Title: Chloride channel protein CLC-c (CLC-C) in Arabidopsis thaliana

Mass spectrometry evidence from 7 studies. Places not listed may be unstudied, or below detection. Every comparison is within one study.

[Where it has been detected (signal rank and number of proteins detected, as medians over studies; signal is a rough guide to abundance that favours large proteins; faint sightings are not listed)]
root	rank 1600 of 6600 (5 studies, 1300 to 2400)
shoot	rank 2300 of 6100 (2 studies, 2100 to 2500)

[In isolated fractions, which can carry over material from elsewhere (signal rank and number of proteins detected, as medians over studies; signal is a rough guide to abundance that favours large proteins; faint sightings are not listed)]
root, plasma membrane	rank 750 of 4800 (1 study)

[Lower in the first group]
proUBQ10::sfGFP-MfnG (OMY-producing) vs wild type — roots of 14-day-old Arabidopsis thaliana seedlings grown on MS Gelzan plates — 1.8× (n=3)

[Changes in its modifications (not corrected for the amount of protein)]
S27 and/or S34 phosphorylation (Q96282): phosphate vs phosphate-starved — Arabidopsis thaliana suspension cell cultures — quantified only in phosphate (n=4)
S27 and/or S34 phosphorylation (Q96282): phosphate vs phosphite — Arabidopsis thaliana suspension cell cultures — 4.5× higher (n=3)